Title: Human red blood cell fraction compared with dermal interstitial fluid

Red cells were pelleted from finger-prick blood of healthy volunteers. They were compared with forearm dermal interstitial fluid collected from the same people with a microneedle device. The comparison shows which proteins would mark or distort interstitial fluid measurements when blood leaks into a sample.

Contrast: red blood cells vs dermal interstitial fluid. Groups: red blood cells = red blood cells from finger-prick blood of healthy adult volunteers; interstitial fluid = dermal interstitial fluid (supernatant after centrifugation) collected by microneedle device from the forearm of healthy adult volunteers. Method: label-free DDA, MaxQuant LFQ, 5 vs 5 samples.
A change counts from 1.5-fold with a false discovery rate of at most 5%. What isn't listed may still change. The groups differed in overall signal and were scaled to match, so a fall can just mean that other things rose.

Of 347 proteins compared, 130 were higher and 110 lower in “red blood cells” than in “interstitial fluid”.

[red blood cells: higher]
  SLC4A1  19000-fold, 5/5 agree, q=2e-05
  SPTB  7600-fold, 3/3 agree, q=0.0002
  SPTA1  5600-fold, 5/5 agree, q=1e-05
  ANK1  850-fold, 4/4 agree, q=0.0002
  APEH  110-fold, 3/3 agree, q=0.0002
  SNCA  100-fold, 5/5 agree, q=4e-05
  CLTC  79-fold, 3/3 agree, q=0.005
  HMBS  73-fold, 2/2 agree, q=0.004
  BPGM  69-fold, 5/5 agree, q=4e-05
  HBG2  54-fold, 3/3 agree, q=0.002
  HBD  53-fold, 5/5 agree, q=0.0006
  CA3  47-fold, 2/2 agree, q=0.002
  S100A9  46-fold, 5/5 agree, q=0.0007
  HBQ1  45-fold, 2/2 agree, q=0.004
  HBG1  40-fold, 3/3 agree, q=0.002
  ALAD  38-fold, 5/5 agree, q=0.0007
  S100A8  37-fold, 4/4 agree, q=0.008
  CA2  34-fold, 5/5 agree, q=0.0001
  PNP  33-fold, 5/5 agree, q=0.0006
  BLVRB  33-fold, 5/5 agree, q=5e-05
  CAT  30-fold, 5/5 agree, q=3e-05
  PRDX2  29-fold, 5/5 agree, q=4e-05
  EPB42  29-fold, 2/2 agree, q=0.03
  CA1  29-fold, 5/5 agree, q=6e-05
  HBA1  27-fold, 5/5 agree, q=0.0002
  RAD23A  21-fold, 4/4 agree, q=0.0002
  DEFA3/DEFA1  21-fold, 4/4 agree, q=0.0006
  ATIC  20-fold, 4/4 agree, q=0.002
  SELENBP1  20-fold, 5/5 agree, q=0.0002
  UROD  20-fold, 2/2 agree, q=0.01
  PRDX6  19-fold, 5/5 agree, q=8e-05
  ACLY  17-fold, 2/2 agree, q=0.008
  AHSP  15-fold, 4/4 agree, q=0.001
  HBB  15-fold, 5/5 agree, q=0.0008
  DDT/DDTL  15-fold, 4/4 agree, q=0.0004
  AK1  15-fold, 5/5 agree, q=0.0001
  CAND1  14-fold, 4/4 agree, q=0.001
  UBE2V1/UBE2V2  13-fold, 2/2 agree, q=0.009
  PGD  12-fold, 2/2 agree, q=0.02
  LXN  12-fold, 4/4 agree, q=0.0004
  LDHB  11-fold, 5/5 agree, q=0.0004
  STIP1  11-fold, 4/4 agree, q=0.002
  GOT1  10-fold, 2/2 agree, q=0.04
  ALDH1A1  10-fold, 5/5 agree, q=0.0003
  EPB41  10-fold, 2/2 agree, q=0.03
  UGP2  10-fold, 2/2 agree, q=0.05
  UBE2N/UBE2NL  9.7-fold, 2/2 agree, q=0.01
  MTAP  9.7-fold, 2/2 agree, q=0.01
  DPP3  9.6-fold, 2/2 agree, q=0.01
  USP14  9.4-fold, 2/2 agree, q=0.05
  CCT3  9.3-fold, 3/3 agree, q=0.004
  ACAT2  9.2-fold, 3/3 agree, q=0.003
  VCP  8.6-fold, 5/5 agree, q=0.001
  UBA52/RPS27A/UBB/…  8.2-fold, 5/5 agree, q=0.0002
  SOD1  7.7-fold, 5/5 agree, q=0.0002
  AHCY  7.5-fold, 5/5 agree, q=0.0003
  PSMA6  7.5-fold, 3/3 agree, q=0.006
  PA2G4  7.3-fold, 3/3 agree, q=0.05
  S100A6  7.2-fold, 5/5 agree, q=0.006
  PSMA7/PSMA8  7.1-fold, 4/4 agree, q=0.002
  BLVRA  6.8-fold, 5/5 agree, q=0.002
  UBE2L3/UBE2L5  6.7-fold, 5/5 agree, q=0.004
  ST13P4/ST13/ST13P5  6.5-fold, 4/4 agree, q=0.002
  GSTO1  6.5-fold, 5/5 agree, q=0.002
  MPST  6.4-fold, 4/4 agree, q=0.001
  GFUS  5.9-fold, 5/5 agree, q=0.006
  PTPA  5.5-fold, 3/3 agree, q=0.008
  PARK7  5.4-fold, 5/5 agree, q=0.002
  PSME2  5.3-fold, 4/4 agree, q=0.005
  PSMA3  5.2-fold, 4/4 agree, q=0.01
  ESD  5.1-fold, 5/5 agree, q=0.001
  HSPA8  5.1-fold, 5/5 agree, q=0.002
  MDH1  5-fold, 5/5 agree, q=0.001
  TLN1  4.9-fold, 3/3 agree, q=0.007
  GCLC  4.9-fold, 3/3 agree, q=0.03
  OLA1  4.8-fold, 3/3 agree, q=0.04
  PSMB3  4.7-fold, 2/2 agree, q=0.04
  ANXA1  4.7-fold, 3/3 agree, q=0.02
  RAN  4.6-fold, 5/5 agree, q=0.005
  PAFAH1B3  4.5-fold, 3/3 agree, q=0.04
  GLO1  4.4-fold, 5/5 agree, q=0.005
  TPM3  4.4-fold, 4/4 agree, q=0.02
  HSPA4  4.3-fold, 3/3 agree, q=0.008
  GDI2  4.1-fold, 5/5 agree, q=0.006
  USP5  3.9-fold, 4/4 agree, q=0.02
  PPP2R1A/PPP2R1B  3.9-fold, 4/4 agree, q=0.009
  ALDOA  3.7-fold, 5/5 agree, q=0.003
  KRT1  3.2-fold, 4/5 agree, q=0.04
  SH3BGRL  3.1-fold, 5/5 agree, q=0.007
  HINT1  3-fold, 5/5 agree, q=0.01
  YWHAE  3-fold, 5/5 agree, q=0.004
  PSMA5  3-fold, 4/4 agree, q=0.04
  H1-2  2.9-fold, 4/4 agree, q=0.04
  PRDX1  2.9-fold, 5/5 agree, q=0.006
  GAPDH  2.7-fold, 5/5 agree, q=0.005
  FKBP1A  2.7-fold, 5/5 agree, q=0.01
  MTPN  2.6-fold, 5/5 agree, q=0.03
  KPNB1  2.5-fold, 5/5 agree, q=0.008
  YWHAB  2.5-fold, 5/5 agree, q=0.01
  LTA4H  2.4-fold, 4/4 agree, q=0.03
  TXN  2.3-fold, 5/5 agree, q=0.04

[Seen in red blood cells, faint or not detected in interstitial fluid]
  SLC2A1  5/5 replicates
  DMTN  5/5 replicates
  DDI2  5/5 replicates
  ADD1  5/5 replicates
  TGM2  5/5 replicates
  RHAG  4/5 replicates
  CCS  5/5 replicates
  RPIA  4/5 replicates
  CCT4  5/5 replicates
  ALDOC  5/5 replicates
  FLOT2  5/5 replicates
  SRI  4/5 replicates
  PKLR  4/5 replicates
  ADD2  5/5 replicates
  CCT7  5/5 replicates
  MPP1  5/5 replicates
  MPO  5/5 replicates
  PSMA1  4/5 replicates
  NAPA  5/5 replicates
  TPP2  5/5 replicates
  PAFAH1B1  4/5 replicates
  SKP1  5/5 replicates
  FN3K  4/5 replicates
  PITHD1  5/5 replicates
  COPS3  4/5 replicates
  UBE2O  5/5 replicates
  PSMC3  4/5 replicates
  XPO7  4/5 replicates
  CUTA  4/5 replicates

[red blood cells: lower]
  A1BG  2100-fold, 4/4 agree, q=3e-05
  APOD  1700-fold, 3/3 agree, q=0.0001
  SERPINC1  1700-fold, 5/5 agree, q=3e-05
  AMBP  1600-fold, 2/2 agree, q=0.0002
  AZGP1  1600-fold, 4/4 agree, q=7e-05
  AFM  1400-fold, 3/3 agree, q=4e-05
  RBP4  1200-fold, 3/3 agree, q=3e-05
  APOH  1000-fold, 5/5 agree, q=2e-05
  PGLYRP2  980-fold, 2/2 agree, q=0.0007
  CFH  880-fold, 5/5 agree, q=3e-05
  JCHAIN  860-fold, 4/4 agree, q=1e-05
  C4B  680-fold, 3/3 agree, q=0.001
  CD5L  670-fold, 3/3 agree, q=7e-05
  C4A  620-fold, 3/3 agree, q=0.0004
  C4BPA  570-fold, 4/4 agree, q=0.0005
  C8B  540-fold, 3/3 agree, q=0.0003
  CFB  510-fold, 5/5 agree, q=4e-05
  VTN  440-fold, 4/4 agree, q=0.0002
  F2  440-fold, 5/5 agree, q=1e-05
  GC  400-fold, 5/5 agree, q=2e-05
  PLG  390-fold, 5/5 agree, q=3e-05
  ITIH4  370-fold, 5/5 agree, q=2e-05
  HRG  370-fold, 4/4 agree, q=2e-05
  APOA2  360-fold, 5/5 agree, q=3e-05
  APOA4  340-fold, 5/5 agree, q=3e-05
  KNG1  320-fold, 5/5 agree, q=0.0002
  C4BPB  300-fold, 2/2 agree, q=0.0004
  TTR  260-fold, 5/5 agree, q=2e-05
  GSN  250-fold, 5/5 agree, q=0.0002
  SERPINF1  250-fold, 2/2 agree, q=0.0005
  FN1  250-fold, 5/5 agree, q=3e-05
  ITIH1  230-fold, 5/5 agree, q=1e-05
  SERPING1  230-fold, 4/4 agree, q=0.0003
  AHSG  230-fold, 5/5 agree, q=3e-05
  APOE  210-fold, 4/4 agree, q=3e-05
  IGHG4  210-fold, 5/5 agree, q=3e-05
  P0DOX2 Immunoglobulin alpha-2 heavy chain  200-fold, 4/4 agree, q=0.0001
  PON1  190-fold, 3/3 agree, q=0.0001
  IGHG3  190-fold, 5/5 agree, q=2e-05
  C2  180-fold, 2/2 agree, q=0.002
  SERPINA3  160-fold, 4/4 agree, q=3e-05
  SERPINF2  160-fold, 4/4 agree, q=8e-05
  IGHA1  160-fold, 5/5 agree, q=2e-05
  HP  150-fold, 5/5 agree, q=3e-05
  HPX  150-fold, 5/5 agree, q=1e-05
  IGKV3-20  130-fold, 4/4 agree, q=3e-05
  SERPINA1  130-fold, 5/5 agree, q=2e-05
  ITIH2  120-fold, 5/5 agree, q=9e-05
  CLU  120-fold, 5/5 agree, q=0.0002
  CP  120-fold, 5/5 agree, q=0.0001
  TF  120-fold, 5/5 agree, q=2e-05
  IGHM  120-fold, 5/5 agree, q=3e-05
  IGHG2  110-fold, 5/5 agree, q=2e-05
  C3  110-fold, 5/5 agree, q=3e-05
  C5  100-fold, 5/5 agree, q=3e-05
  APOB  100-fold, 5/5 agree, q=0.0002
  SERPIND1  100-fold, 2/2 agree, q=0.002
  ORM2  83-fold, 5/5 agree, q=2e-05
  IGLC2  83-fold, 5/5 agree, q=3e-05
  APOL1  76-fold, 3/3 agree, q=0.002
  FLG  75-fold, 3/3 agree, q=0.005
  APOC3  71-fold, 4/4 agree, q=0.002
  ORM1  70-fold, 5/5 agree, q=3e-05
  A2M  67-fold, 5/5 agree, q=0.0001
  C9  63-fold, 4/4 agree, q=0.005
  P0DOX7 Immunoglobulin kappa light chain  62-fold, 5/5 agree, q=8e-05
  IGLL5/IGLC1  61-fold, 5/5 agree, q=3e-05
  LGALS1  54-fold, 4/4 agree, q=3e-05
  ALB  50-fold, 5/5 agree, q=3e-05
  IGKV4-1  48-fold, 2/2 agree, q=0.003
  IGHV1-69/IGHV1-69D  40-fold, 3/3 agree, q=0.0006
  APOA1  36-fold, 5/5 agree, q=4e-05
  P0DOX5 Immunoglobulin gamma-1 heavy chain  34-fold, 3/3 agree, q=0.0004
  IGKC  33-fold, 5/5 agree, q=3e-05
  APOC1  31-fold, 5/5 agree, q=3e-05
  IGHV1-18  30-fold, 2/2 agree, q=0.004
  PKM  27-fold, 5/5 agree, q=0.0001
  C6  19-fold, 5/5 agree, q=0.003
  KLKB1  19-fold, 4/4 agree, q=0.0005
  CASP14  18-fold, 2/2 agree, q=0.006
  POSTN  18-fold, 2/2 agree, q=0.004
  VIM  16-fold, 5/5 agree, q=9e-05
  IGHV3-72  16-fold, 2/2 agree, q=0.007
  FABP5  15-fold, 3/3 agree, q=0.006
  ITIH3  15-fold, 4/4 agree, q=0.0004
  LCP1  13-fold, 4/4 agree, q=0.0008
  MSN  13-fold, 5/5 agree, q=0.003
  SERPINA4  13-fold, 3/3 agree, q=0.008
  IGHV3-74  12-fold, 3/3 agree, q=0.003
  IGHV3-15  11-fold, 3/3 agree, q=0.007
  F13A1  11-fold, 3/3 agree, q=0.02
  TUBB4B/TUBB4A  6.6-fold, 5/5 agree, q=0.0009
  SFN  5.9-fold, 3/3 agree, q=0.008
  IGHV3-7/IGHV3-48/IGHV3-11/…  5.3-fold, 2/2 agree, q=0.04
  APCS  5.2-fold, 2/2 agree, q=0.03
  MMP2  5-fold, 2/2 agree, q=0.04
  PTMA  4.8-fold, 4/4 agree, q=0.008
  TAGLN2  4.4-fold, 4/4 agree, q=0.02
  TMSB4X  4.1-fold, 5/5 agree, q=0.002
  BCHE  4-fold, 2/2 agree, q=0.05
  TUBA1B  3.7-fold, 5/5 agree, q=0.005
  AKR1A1  3.4-fold, 4/4 agree, q=0.02
  ENO1  3.2-fold, 5/5 agree, q=0.006
  BASP1  3.2-fold, 4/4 agree, q=0.006
  GSTP1  3.1-fold, 5/5 agree, q=0.01
  CAP1  2.8-fold, 4/4 agree, q=0.02
  COL1A1  2.7-fold, 5/5 agree, q=0.01
  FSCN1  2.6-fold, 5/5 agree, q=0.02
  LDHA  2.4-fold, 5/5 agree, q=0.03
  YWHAZ  2.1-fold, 5/5 agree, q=0.04

The red cell side is led by the membrane proteins band 3, erythrocytic spectrins and ankyrin-1. Heme and red-cell metabolism enzymes such as ALAD, porphobilinogen deaminase and bisphosphoglycerate mutase are also higher, while S100-A8/A9 and neutrophil defensins point to leukocytes in the pellet. Plasma proteins such as complement factors, apolipoproteins and protease inhibitors are far lower in the red cells, reflecting removal of plasma.